Pseudomonas aeruginosa PA14_66150 – GNAT family N-acetyltransferase

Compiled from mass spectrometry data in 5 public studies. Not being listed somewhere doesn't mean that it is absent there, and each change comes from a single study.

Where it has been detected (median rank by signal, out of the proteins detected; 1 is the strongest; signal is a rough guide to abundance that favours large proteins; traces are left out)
• pellicle biofilm  #840 of 1800 (1 study)
• cultured cells  #1600 of 2700 (4 studies, 970 to 2100)

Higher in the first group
• Pseudomonas aeruginosa UCBPP-PA14 cells in MOPS minimal medium | nutrient-replete growth vs 48 h nitrogen starvation | 1.8x (n=4)
• Pseudomonas aeruginosa PA14 liquid cultures | 3 h vs 1 h of growth | 1.6x (n=4)